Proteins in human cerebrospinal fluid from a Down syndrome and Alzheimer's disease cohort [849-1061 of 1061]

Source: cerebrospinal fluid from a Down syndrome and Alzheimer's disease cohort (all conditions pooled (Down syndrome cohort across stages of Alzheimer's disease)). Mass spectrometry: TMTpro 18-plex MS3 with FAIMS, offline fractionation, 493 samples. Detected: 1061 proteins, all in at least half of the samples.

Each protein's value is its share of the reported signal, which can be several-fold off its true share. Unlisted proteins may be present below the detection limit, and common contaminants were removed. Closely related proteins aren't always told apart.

{"rank": 849, "gene": "SPRING1", "name": "SREBP regulating gene protein", "share (ppm)": 65, "detected in": "457/493"}
{"rank": 850, "gene": "EFNA3", "name": "Ephrin-A3", "share (ppm)": 65, "detected in": "357/493"}
{"rank": 851, "gene": "PAMR1", "name": "Inactive serine protease PAMR1", "share (ppm)": 64, "detected in": "391/493"}
{"rank": 852, "gene": "BSG", "name": "Basigin", "share (ppm)": 64, "detected in": "374/493"}
{"rank": 853, "gene": "B3GALNT1", "name": "UDP-GalNAc:beta-1,3-N-acetylgalactosaminyltransferase 1", "share (ppm)": 64, "detected in": "373/493"}
{"rank": 854, "gene": "SEMA3C", "name": "Semaphorin-3C", "share (ppm)": 64, "detected in": "389/493"}
{"rank": 855, "gene": "PLXNA1", "name": "Plexin-A1", "share (ppm)": 64, "detected in": "373/493"}
{"rank": 856, "gene": "DMKN", "name": "Dermokine", "share (ppm)": 64, "detected in": "423/493"}
{"rank": 857, "gene": "PDIA6", "name": "Protein disulfide-isomerase A6", "share (ppm)": 64, "detected in": "425/493"}
{"rank": 858, "gene": "IL18BP", "name": "Interleukin-18-binding protein", "share (ppm)": 62, "detected in": "424/493"}
{"rank": 859, "gene": "RCN2", "name": "Reticulocalbin-2", "share (ppm)": 62, "detected in": "424/493"}
{"rank": 860, "gene": "PITHD1", "name": "PITH domain-containing protein 1", "share (ppm)": 62, "detected in": "322/493"}
{"rank": 861, "gene": "P0DOX7", "name": "Immunoglobulin kappa light chain", "share (ppm)": 62, "detected in": "408/493"}
{"rank": 862, "gene": "IGLV2-23", "name": "Immunoglobulin lambda variable 2-23", "share (ppm)": 62, "detected in": "422/493"}
{"rank": 863, "gene": "FLNA", "name": "Filamin-A", "share (ppm)": 62, "detected in": "340/493"}
{"rank": 864, "gene": "PGM1", "name": "Phosphoglucomutase-1", "share (ppm)": 62, "detected in": "372/493"}
{"rank": 865, "gene": "ST8SIA5", "name": "Alpha-2,8-sialyltransferase 8E", "share (ppm)": 62, "detected in": "406/493"}
{"rank": 866, "gene": "FABP5", "name": "Fatty acid-binding protein 5", "share (ppm)": 61, "detected in": "423/493"}
{"rank": 867, "gene": "GALNT15", "name": "Polypeptide N-acetylgalactosaminyltransferase 15", "share (ppm)": 61, "detected in": "440/493"}
{"rank": 868, "gene": "VWC2", "name": "Brorin", "share (ppm)": 60, "detected in": "339/493"}
{"rank": 869, "gene": "OSMR", "name": "Oncostatin-M-specific receptor subunit beta", "share (ppm)": 60, "detected in": "441/493"}
{"rank": 870, "gene": "PCDHGC3", "name": "Protocadherin gamma-C3", "share (ppm)": 60, "detected in": "356/493"}
{"rank": 871, "gene": "TAGLN3", "name": "Transgelin-3", "share (ppm)": 60, "detected in": "305/493"}
{"rank": 872, "gene": "MDGA1", "name": "MAM domain-containing glycosylphosphatidylinositol anchor protein 1", "share (ppm)": 59, "detected in": "390/493"}
{"rank": 873, "gene": "CA1", "name": "Carbonic anhydrase 1", "share (ppm)": 58, "detected in": "456/493"}
{"rank": 874, "gene": "FCN3", "name": "Ficolin-3", "share (ppm)": 58, "detected in": "391/493"}
{"rank": 875, "gene": "CDH22", "name": "Cadherin-22", "share (ppm)": 58, "detected in": "457/493"}
{"rank": 876, "gene": "TPBG", "name": "Trophoblast glycoprotein", "share (ppm)": 58, "detected in": "372/493"}
{"rank": 877, "gene": "LRTM2", "name": "Leucine-rich repeat and transmembrane domain-containing protein 2", "share (ppm)": 58, "detected in": "389/493"}
{"rank": 878, "gene": "HPR", "name": "Haptoglobin-related protein", "share (ppm)": 58, "detected in": "441/493"}
{"rank": 879, "gene": "A4GALT", "name": "Lactosylceramide 4-alpha-galactosyltransferase", "share (ppm)": 58, "detected in": "272/493"}
{"rank": 880, "gene": "PLS1", "name": "Plastin-1", "share (ppm)": 57, "detected in": "389/493"}
{"rank": 881, "gene": "UNC5A", "name": "Netrin receptor UNC5A", "share (ppm)": 57, "detected in": "441/493"}
{"rank": 882, "gene": "ENTPD6", "name": "Ectonucleoside triphosphate diphosphohydrolase 6", "share (ppm)": 57, "detected in": "390/493"}
{"rank": 883, "gene": "ADAM23", "name": "Disintegrin and metalloproteinase domain-containing protein 23", "share (ppm)": 56, "detected in": "373/493"}
{"rank": 884, "gene": "C1QTNF5", "name": "Complement C1q tumor necrosis factor-related protein 5", "share (ppm)": 56, "detected in": "390/493"}
{"rank": 885, "gene": "ACE", "name": "Angiotensin-converting enzyme", "share (ppm)": 56, "detected in": "356/493"}
{"rank": 886, "gene": "MELTF", "name": "Melanotransferrin", "share (ppm)": 55, "detected in": "373/493"}
{"rank": 887, "gene": "IGHV3-72", "name": "Immunoglobulin heavy variable 3-72", "share (ppm)": 55, "detected in": "422/493"}
{"rank": 888, "gene": "F13A1", "name": "Coagulation factor XIII A chain", "share (ppm)": 55, "detected in": "372/493"}
{"rank": 889, "gene": "LAMP2", "name": "Lysosome-associated membrane glycoprotein 2", "share (ppm)": 55, "detected in": "340/493"}
{"rank": 890, "gene": "SPON2", "name": "Spondin-2", "share (ppm)": 55, "detected in": "390/493"}
{"rank": 891, "gene": "GSTO1", "name": "Glutathione S-transferase omega-1", "share (ppm)": 54, "detected in": "372/493"}
{"rank": 892, "gene": "SHISA6", "name": "Protein shisa-6", "share (ppm)": 54, "detected in": "338/493"}
{"rank": 893, "gene": "IGHV5-51", "name": "Immunoglobulin heavy variable 5-51", "share (ppm)": 54, "detected in": "357/493"}
{"rank": 894, "gene": "HLA-A", "name": "HLA class I histocompatibility antigen, A alpha chain", "share (ppm)": 53, "detected in": "403/493"}
{"rank": 895, "gene": "RTN4RL1", "name": "Reticulon-4 receptor-like 1", "share (ppm)": 53, "detected in": "340/493"}
{"rank": 896, "gene": "THBS1", "name": "Thrombospondin-1", "share (ppm)": 53, "detected in": "356/493"}
{"rank": 897, "gene": "GLO1", "name": "Lactoylglutathione lyase", "share (ppm)": 53, "detected in": "407/493"}
{"rank": 898, "gene": "PCDH7", "name": "Protocadherin-7", "share (ppm)": 53, "detected in": "391/493"}
{"rank": 899, "gene": "NALF1", "name": "NALCN channel auxiliary factor 1", "share (ppm)": 53, "detected in": "373/493"}
{"rank": 900, "gene": "ESAM", "name": "Endothelial cell-selective adhesion molecule", "share (ppm)": 53, "detected in": "441/493"}
{"rank": 901, "gene": "C1QTNF4", "name": "Complement C1q tumor necrosis factor-related protein 4", "share (ppm)": 53, "detected in": "441/493"}
{"rank": 902, "gene": "RAD23B", "name": "UV excision repair protein RAD23 homolog B", "share (ppm)": 52, "detected in": "305/493"}
{"rank": 903, "gene": "MT1E", "name": "Metallothionein-1E", "share (ppm)": 52, "detected in": "255/493"}
{"rank": 904, "gene": "SCPEP1", "name": "Retinoid-inducible serine carboxypeptidase", "share (ppm)": 52, "detected in": "272/493"}
{"rank": 905, "gene": "NOTCH3", "name": "Neurogenic locus notch homolog protein 3", "share (ppm)": 51, "detected in": "340/493"}
{"rank": 906, "gene": "AHNAK", "name": "Neuroblast differentiation-associated protein AHNAK", "share (ppm)": 51, "detected in": "306/493"}
{"rank": 907, "gene": "MDH2", "name": "Malate dehydrogenase, mitochondrial", "share (ppm)": 51, "detected in": "389/493"}
{"rank": 908, "gene": "DNASE2", "name": "Deoxyribonuclease-2-alpha", "share (ppm)": 51, "detected in": "322/493"}
{"rank": 909, "gene": "PDIA4", "name": "Protein disulfide-isomerase A4", "share (ppm)": 51, "detected in": "306/493"}
{"rank": 910, "gene": "RECK", "name": "Reversion-inducing cysteine-rich protein with Kazal motifs", "share (ppm)": 51, "detected in": "322/493"}
{"rank": 911, "gene": "PRND", "name": "Prion-like protein doppel", "share (ppm)": 51, "detected in": "338/493"}
{"rank": 912, "gene": "VAPA", "name": "Vesicle-associated membrane protein-associated protein A", "share (ppm)": 50, "detected in": "424/493"}
{"rank": 913, "gene": "IFNAR2", "name": "Interferon alpha/beta receptor 2", "share (ppm)": 50, "detected in": "356/493"}
{"rank": 914, "gene": "OLFM2", "name": "Noelin-2", "share (ppm)": 50, "detected in": "254/493"}
{"rank": 915, "gene": "CD5L", "name": "CD5 antigen-like", "share (ppm)": 50, "detected in": "356/493"}
{"rank": 916, "gene": "NME2", "name": "Nucleoside diphosphate kinase B", "share (ppm)": 50, "detected in": "424/493"}
{"rank": 917, "gene": "MANSC1", "name": "MANSC domain-containing protein 1", "share (ppm)": 50, "detected in": "340/493"}
{"rank": 918, "gene": "PDGFB", "name": "Platelet-derived growth factor subunit B", "share (ppm)": 50, "detected in": "340/493"}
{"rank": 919, "gene": "CA10", "name": "Carbonic anhydrase-related protein 10", "share (ppm)": 49, "detected in": "306/493"}
{"rank": 920, "gene": "ROBO2", "name": "Roundabout homolog 2", "share (ppm)": 49, "detected in": "372/493"}
{"rank": 921, "gene": "APMAP", "name": "Adipocyte plasma membrane-associated protein", "share (ppm)": 49, "detected in": "373/493"}
{"rank": 922, "gene": "YWHAB", "name": "14-3-3 protein beta/alpha", "share (ppm)": 49, "detected in": "322/493"}
{"rank": 923, "gene": "LAMA4", "name": "Laminin subunit alpha-4", "share (ppm)": 48, "detected in": "357/493"}
{"rank": 924, "gene": "SCUBE1", "name": "Signal peptide, CUB and EGF-like domain-containing protein 1", "share (ppm)": 48, "detected in": "289/493"}
{"rank": 925, "gene": "SPINK5", "name": "Serine protease inhibitor Kazal-type 5", "share (ppm)": 48, "detected in": "321/493"}
{"rank": 926, "gene": "IGHV5-10-1", "name": "Immunoglobulin heavy variable 5-10-1", "share (ppm)": 48, "detected in": "466/493"}
{"rank": 927, "gene": "SYT1", "name": "Synaptotagmin-1", "share (ppm)": 48, "detected in": "289/493"}
{"rank": 928, "gene": "CHST15", "name": "Carbohydrate sulfotransferase 15", "share (ppm)": 47, "detected in": "339/493"}
{"rank": 929, "gene": "LAMP5", "name": "Lysosome-associated membrane glycoprotein 5", "share (ppm)": 46, "detected in": "322/493"}
{"rank": 930, "gene": "LRP11", "name": "Low-density lipoprotein receptor-related protein 11", "share (ppm)": 46, "detected in": "335/493"}
{"rank": 931, "gene": "GRIA2", "name": "Glutamate receptor 2", "share (ppm)": 45, "detected in": "305/493"}
{"rank": 932, "gene": "ICAM1", "name": "Intercellular adhesion molecule 1", "share (ppm)": 45, "detected in": "340/493"}
{"rank": 933, "gene": "SERPINB1", "name": "Leukocyte elastase inhibitor", "share (ppm)": 45, "detected in": "373/493"}
{"rank": 934, "gene": "TBCA", "name": "Tubulin-specific chaperone A", "share (ppm)": 45, "detected in": "373/493"}
{"rank": 935, "gene": "NLGN4X", "name": "Neuroligin-4, X-linked", "share (ppm)": 44, "detected in": "304/493"}
{"rank": 936, "gene": "PGAM1", "name": "Phosphoglycerate mutase 1", "share (ppm)": 44, "detected in": "440/493"}
{"rank": 937, "gene": "CAMK2B", "name": "Calcium/calmodulin-dependent protein kinase type II subunit beta", "share (ppm)": 44, "detected in": "323/493"}
{"rank": 938, "gene": "ADAM28", "name": "Disintegrin and metalloproteinase domain-containing protein 28", "share (ppm)": 44, "detected in": "357/493"}
{"rank": 939, "gene": "OXT", "name": "Oxytocin-neurophysin 1", "share (ppm)": 43, "detected in": "272/493"}
{"rank": 940, "gene": "MDK", "name": "Midkine", "share (ppm)": 43, "detected in": "390/493"}
{"rank": 941, "gene": "PEA15", "name": "Astrocytic phosphoprotein PEA-15", "share (ppm)": 43, "detected in": "339/493"}
{"rank": 942, "gene": "SIGLEC14", "name": "Sialic acid-binding Ig-like lectin 14", "share (ppm)": 43, "detected in": "456/493"}
{"rank": 943, "gene": "GRP", "name": "Gastrin-releasing peptide", "share (ppm)": 43, "detected in": "372/493"}
{"rank": 944, "gene": "IGKV3D-15", "name": "Immunoglobulin kappa variable 3D-15", "share (ppm)": 43, "detected in": "338/493"}
{"rank": 945, "gene": "COL21A1", "name": "Collagen alpha-1(XXI) chain", "share (ppm)": 43, "detected in": "304/493"}
{"rank": 946, "gene": "IDH1", "name": "Isocitrate dehydrogenase [NADP] cytoplasmic", "share (ppm)": 42, "detected in": "305/493"}
{"rank": 947, "gene": "TMED4", "name": "Transmembrane emp24 domain-containing protein 4", "share (ppm)": 42, "detected in": "321/493"}
{"rank": 948, "gene": "CRABP1", "name": "Cellular retinoic acid-binding protein 1", "share (ppm)": 42, "detected in": "305/493"}
{"rank": 949, "gene": "FTH1", "name": "Ferritin heavy chain", "share (ppm)": 41, "detected in": "339/493"}
{"rank": 950, "gene": "CEL", "name": "Bile salt-activated lipase", "share (ppm)": 41, "detected in": "338/493"}
{"rank": 951, "gene": "IGHV2-26", "name": "Immunoglobulin heavy variable 2-26", "share (ppm)": 41, "detected in": "407/493"}
{"rank": 952, "gene": "CREG1", "name": "Protein CREG1", "share (ppm)": 41, "detected in": "391/493"}
{"rank": 953, "gene": "TPPP3", "name": "Tubulin polymerization-promoting protein family member 3", "share (ppm)": 41, "detected in": "272/493"}
{"rank": 954, "gene": "C1QTNF3", "name": "Complement C1q tumor necrosis factor-related protein 3", "share (ppm)": 40, "detected in": "340/493"}
{"rank": 955, "gene": "ADAM9", "name": "Disintegrin and metalloproteinase domain-containing protein 9", "share (ppm)": 40, "detected in": "289/493"}
{"rank": 956, "gene": "ARF3", "name": "ADP-ribosylation factor 3", "share (ppm)": 40, "detected in": "357/493"}
{"rank": 957, "gene": "CDH9", "name": "Cadherin-9", "share (ppm)": 40, "detected in": "322/493"}
{"rank": 958, "gene": "ADAM15", "name": "Disintegrin and metalloproteinase domain-containing protein 15", "share (ppm)": 40, "detected in": "322/493"}
{"rank": 959, "gene": "SEMA3F", "name": "Semaphorin-3F", "share (ppm)": 39, "detected in": "357/493"}
{"rank": 960, "gene": "PCP4", "name": "Calmodulin regulator protein PCP4", "share (ppm)": 39, "detected in": "356/493"}
{"rank": 961, "gene": "TAC1", "name": "Protachykinin-1", "share (ppm)": 39, "detected in": "323/493"}
{"rank": 962, "gene": "PRRT2", "name": "Proline-rich transmembrane protein 2", "share (ppm)": 39, "detected in": "304/493"}
{"rank": 963, "gene": "BST1", "name": "ADP-ribosyl cyclase/cyclic ADP-ribose hydrolase 2", "share (ppm)": 39, "detected in": "374/493"}
{"rank": 964, "gene": "TMEFF1", "name": "Tomoregulin-1", "share (ppm)": 38, "detected in": "272/493"}
{"rank": 965, "gene": "LGMN", "name": "Legumain", "share (ppm)": 38, "detected in": "289/493"}
{"rank": 966, "gene": "TNC", "name": "Tenascin", "share (ppm)": 38, "detected in": "321/493"}
{"rank": 967, "gene": "HLA-C", "name": "HLA class I histocompatibility antigen, C alpha chain", "share (ppm)": 38, "detected in": "385/493"}
{"rank": 968, "gene": "TMEM132E", "name": "Transmembrane protein 132E", "share (ppm)": 38, "detected in": "356/493"}
{"rank": 969, "gene": "XYLT1", "name": "Xylosyltransferase 1", "share (ppm)": 37, "detected in": "339/493"}
{"rank": 970, "gene": "PRKAR1A", "name": "cAMP-dependent protein kinase type I-alpha regulatory subunit", "share (ppm)": 37, "detected in": "356/493"}
{"rank": 971, "gene": "SEMA6B", "name": "Semaphorin-6B", "share (ppm)": 37, "detected in": "373/493"}
{"rank": 972, "gene": "CLMP", "name": "CXADR-like membrane protein", "share (ppm)": 37, "detected in": "289/493"}
{"rank": 973, "gene": "RNASE2", "name": "Non-secretory ribonuclease", "share (ppm)": 37, "detected in": "305/493"}
{"rank": 974, "gene": "IGHV3-64D", "name": "Immunoglobulin heavy variable 3-64D", "share (ppm)": 37, "detected in": "338/493"}
{"rank": 975, "gene": "LECT2", "name": "Leukocyte cell-derived chemotaxin-2", "share (ppm)": 37, "detected in": "287/493"}
{"rank": 976, "gene": "ADAMTS8", "name": "A disintegrin and metalloproteinase with thrombospondin motifs 8", "share (ppm)": 37, "detected in": "356/493"}
{"rank": 977, "gene": "PROCR", "name": "Endothelial protein C receptor", "share (ppm)": 36, "detected in": "339/493"}
{"rank": 978, "gene": "ACYP1", "name": "Acylphosphatase-1", "share (ppm)": 36, "detected in": "288/493"}
{"rank": 979, "gene": "PRL", "name": "Prolactin", "share (ppm)": 36, "detected in": "287/493"}
{"rank": 980, "gene": "ANXA5", "name": "Annexin A5", "share (ppm)": 36, "detected in": "304/493"}
{"rank": 981, "gene": "BMP6", "name": "Bone morphogenetic protein 6", "share (ppm)": 35, "detected in": "340/493"}
{"rank": 982, "gene": "LAMA5", "name": "Laminin subunit alpha-5", "share (ppm)": 35, "detected in": "323/493"}
{"rank": 983, "gene": "GDI2", "name": "Rab GDP dissociation inhibitor beta", "share (ppm)": 35, "detected in": "304/493"}
{"rank": 984, "gene": "AJAP1", "name": "Adherens junction-associated protein 1", "share (ppm)": 35, "detected in": "323/493"}
{"rank": 985, "gene": "NLGN2", "name": "Neuroligin-2", "share (ppm)": 35, "detected in": "338/493"}
{"rank": 986, "gene": "CLUL1", "name": "Clusterin-like protein 1", "share (ppm)": 34, "detected in": "338/493"}
{"rank": 987, "gene": "MAPT", "name": "Microtubule-associated protein tau", "share (ppm)": 34, "detected in": "304/493"}
{"rank": 988, "gene": "ABHD14B", "name": "Putative protein-lysine deacylase ABHD14B", "share (ppm)": 34, "detected in": "270/493"}
{"rank": 989, "gene": "WDR1", "name": "WD repeat-containing protein 1", "share (ppm)": 34, "detected in": "322/493"}
{"rank": 990, "gene": "PLD4", "name": "5'-3' exonuclease PLD4", "share (ppm)": 33, "detected in": "356/493"}
{"rank": 991, "gene": "PRSS23", "name": "Serine protease 23", "share (ppm)": 33, "detected in": "322/493"}
{"rank": 992, "gene": "ACP2", "name": "Lysosomal acid phosphatase", "share (ppm)": 33, "detected in": "254/493"}
{"rank": 993, "gene": "ST3GAL6", "name": "Type 2 lactosamine alpha-2,3-sialyltransferase", "share (ppm)": 33, "detected in": "355/493"}
{"rank": 994, "gene": "NSF", "name": "Vesicle-fusing ATPase", "share (ppm)": 33, "detected in": "305/493"}
{"rank": 995, "gene": "SMPD1", "name": "Sphingomyelin phosphodiesterase", "share (ppm)": 32, "detected in": "322/493"}
{"rank": 996, "gene": "RTBDN", "name": "Retbindin", "share (ppm)": 32, "detected in": "289/493"}
{"rank": 997, "gene": "CTSO", "name": "Cathepsin O", "share (ppm)": 32, "detected in": "321/493"}
{"rank": 998, "gene": "VLDLR", "name": "Very low-density lipoprotein receptor", "share (ppm)": 32, "detected in": "323/493"}
{"rank": 999, "gene": "ST13P4", "name": "Putative protein FAM10A4", "share (ppm)": 31, "detected in": "322/493"}
{"rank": 1000, "gene": "ANGPTL7", "name": "Angiopoietin-related protein 7", "share (ppm)": 31, "detected in": "323/493"}
{"rank": 1001, "gene": "DBH", "name": "Dopamine beta-hydroxylase", "share (ppm)": 31, "detected in": "286/493"}
{"rank": 1002, "gene": "EMILIN2", "name": "EMILIN-2", "share (ppm)": 31, "detected in": "306/493"}
{"rank": 1003, "gene": "YWHAH", "name": "14-3-3 protein eta", "share (ppm)": 31, "detected in": "354/493"}
{"rank": 1004, "gene": "ROBO4", "name": "Roundabout homolog 4", "share (ppm)": 31, "detected in": "305/493"}
{"rank": 1005, "gene": "COL28A1", "name": "Collagen alpha-1(XXVIII) chain", "share (ppm)": 30, "detected in": "271/493"}
{"rank": 1006, "gene": "CAMK2A", "name": "Calcium/calmodulin-dependent protein kinase type II subunit alpha", "share (ppm)": 30, "detected in": "336/493"}
{"rank": 1007, "gene": "P0DOX3", "name": "Immunoglobulin delta heavy chain", "share (ppm)": 30, "detected in": "287/493"}
{"rank": 1008, "gene": "SRGN", "name": "Serglycin", "share (ppm)": 30, "detected in": "270/493"}
{"rank": 1009, "gene": "LILRA2", "name": "Leukocyte immunoglobulin-like receptor subfamily A member 2", "share (ppm)": 30, "detected in": "272/493"}
{"rank": 1010, "gene": "TIE1", "name": "Tyrosine-protein kinase receptor Tie-1", "share (ppm)": 29, "detected in": "321/493"}
{"rank": 1011, "gene": "DPP3", "name": "Dipeptidyl peptidase 3", "share (ppm)": 29, "detected in": "339/493"}
{"rank": 1012, "gene": "PRRG1", "name": "Transmembrane gamma-carboxyglutamic acid protein 1", "share (ppm)": 28, "detected in": "339/493"}
{"rank": 1013, "gene": "ERBB3", "name": "Receptor tyrosine-protein kinase erbB-3", "share (ppm)": 28, "detected in": "322/493"}
{"rank": 1014, "gene": "JAG1", "name": "Protein jagged-1", "share (ppm)": 27, "detected in": "305/493"}
{"rank": 1015, "gene": "ATRNL1", "name": "Attractin-like protein 1", "share (ppm)": 27, "detected in": "254/493"}
{"rank": 1016, "gene": "LTBP3", "name": "Latent-transforming growth factor beta-binding protein 3", "share (ppm)": 27, "detected in": "255/493"}
{"rank": 1017, "gene": "FKBP1A", "name": "Peptidyl-prolyl cis-trans isomerase FKBP1A", "share (ppm)": 27, "detected in": "271/493"}
{"rank": 1018, "gene": "MOXD1", "name": "DBH-like monooxygenase protein 1", "share (ppm)": 27, "detected in": "306/493"}
{"rank": 1019, "gene": "BGLAP", "name": "Osteocalcin", "share (ppm)": 27, "detected in": "306/493"}
{"rank": 1020, "gene": "KLK10", "name": "Kallikrein-10", "share (ppm)": 27, "detected in": "288/493"}
{"rank": 1021, "gene": "NOTCH1", "name": "Neurogenic locus notch homolog protein 1", "share (ppm)": 27, "detected in": "271/493"}
{"rank": 1022, "gene": "DPP10", "name": "Inactive dipeptidyl peptidase 10", "share (ppm)": 27, "detected in": "304/493"}
{"rank": 1023, "gene": "DPYSL2", "name": "Dihydropyrimidinase-related protein 2", "share (ppm)": 26, "detected in": "306/493"}
{"rank": 1024, "gene": "NECTIN2", "name": "Nectin-2", "share (ppm)": 26, "detected in": "289/493"}
{"rank": 1025, "gene": "JAML", "name": "Junctional adhesion molecule-like", "share (ppm)": 25, "detected in": "254/493"}
{"rank": 1026, "gene": "GYG1", "name": "Glycogenin-1", "share (ppm)": 25, "detected in": "255/493"}
{"rank": 1027, "gene": "CKB", "name": "Creatine kinase B-type", "share (ppm)": 25, "detected in": "305/493"}
{"rank": 1028, "gene": "B3GNT9", "name": "UDP-GlcNAc:betaGal beta-1,3-N-acetylglucosaminyltransferase 9", "share (ppm)": 25, "detected in": "287/493"}
{"rank": 1029, "gene": "GSR", "name": "Glutathione reductase, mitochondrial", "share (ppm)": 25, "detected in": "254/493"}
{"rank": 1030, "gene": "IGSF1", "name": "Immunoglobulin superfamily member 1", "share (ppm)": 25, "detected in": "272/493"}
{"rank": 1031, "gene": "HLA-DRB1", "name": "HLA class II histocompatibility antigen, DRB1 beta chain", "share (ppm)": 24, "detected in": "320/493"}
{"rank": 1032, "gene": "PTPRT", "name": "Receptor-type tyrosine-protein phosphatase T", "share (ppm)": 24, "detected in": "288/493"}
{"rank": 1033, "gene": "CHIT1", "name": "Chitotriosidase-1", "share (ppm)": 24, "detected in": "349/493"}
{"rank": 1034, "gene": "SRPX", "name": "Sushi repeat-containing protein SRPX", "share (ppm)": 24, "detected in": "255/493"}
{"rank": 1035, "gene": "CPD", "name": "Carboxypeptidase D", "share (ppm)": 24, "detected in": "288/493"}
{"rank": 1036, "gene": "NAGA", "name": "Alpha-N-acetylgalactosaminidase", "share (ppm)": 24, "detected in": "271/493"}
{"rank": 1037, "gene": "MARCO", "name": "Macrophage receptor MARCO", "share (ppm)": 23, "detected in": "287/493"}
{"rank": 1038, "gene": "CAT", "name": "Catalase", "share (ppm)": 23, "detected in": "288/493"}
{"rank": 1039, "gene": "TRHDE", "name": "Thyrotropin-releasing hormone-degrading ectoenzyme", "share (ppm)": 23, "detected in": "255/493"}
{"rank": 1040, "gene": "ADAMDEC1", "name": "ADAM DEC1", "share (ppm)": 22, "detected in": "271/493"}
{"rank": 1041, "gene": "PRDX5", "name": "Peroxiredoxin-5, mitochondrial", "share (ppm)": 22, "detected in": "254/493"}
{"rank": 1042, "gene": "EMC10", "name": "ER membrane protein complex subunit 10", "share (ppm)": 21, "detected in": "255/493"}
{"rank": 1043, "gene": "TAC3", "name": "Tachykinin-3", "share (ppm)": 21, "detected in": "320/493"}
{"rank": 1044, "gene": "LGI1", "name": "Leucine-rich glioma-inactivated protein 1", "share (ppm)": 21, "detected in": "288/493"}
{"rank": 1045, "gene": "LAMC3", "name": "Laminin subunit gamma-3", "share (ppm)": 21, "detected in": "305/493"}
{"rank": 1046, "gene": "AMY1A", "name": "Alpha-amylase 1A", "share (ppm)": 21, "detected in": "271/493"}
{"rank": 1047, "gene": "PXDN", "name": "Peroxidasin homolog", "share (ppm)": 21, "detected in": "305/493"}
{"rank": 1048, "gene": "GPR158", "name": "Metabotropic glycine receptor", "share (ppm)": 20, "detected in": "288/493"}
{"rank": 1049, "gene": "IFI30", "name": "Gamma-interferon-inducible lysosomal thiol reductase", "share (ppm)": 20, "detected in": "255/493"}
{"rank": 1050, "gene": "PLEKHB1", "name": "Pleckstrin homology domain-containing family B member 1", "share (ppm)": 19, "detected in": "254/493"}
{"rank": 1051, "gene": "SFRP1", "name": "Secreted frizzled-related protein 1", "share (ppm)": 19, "detected in": "255/493"}
{"rank": 1052, "gene": "TNFRSF19", "name": "Tumor necrosis factor receptor superfamily member 19", "share (ppm)": 19, "detected in": "253/493"}
{"rank": 1053, "gene": "HMCN1", "name": "Hemicentin-1", "share (ppm)": 17, "detected in": "270/493"}
{"rank": 1054, "gene": "FZD1", "name": "Frizzled-1", "share (ppm)": 17, "detected in": "271/493"}
{"rank": 1055, "gene": "SCGB1A1", "name": "Uteroglobin", "share (ppm)": 17, "detected in": "253/493"}
{"rank": 1056, "gene": "TGFB2", "name": "Transforming growth factor beta-2 proprotein", "share (ppm)": 17, "detected in": "253/493"}
{"rank": 1057, "gene": "MAN2B2", "name": "Epididymis-specific alpha-mannosidase", "share (ppm)": 16, "detected in": "254/493"}
{"rank": 1058, "gene": "NEFM", "name": "Neurofilament medium polypeptide", "share (ppm)": 16, "detected in": "253/493"}
{"rank": 1059, "gene": "IGHV1-2", "name": "Immunoglobulin heavy variable 1-2", "share (ppm)": 16, "detected in": "253/493"}
{"rank": 1060, "gene": "EZR", "name": "Ezrin", "share (ppm)": 16, "detected in": "272/493"}
{"rank": 1061, "gene": "CRP", "name": "C-reactive protein", "share (ppm)": 15, "detected in": "251/493"}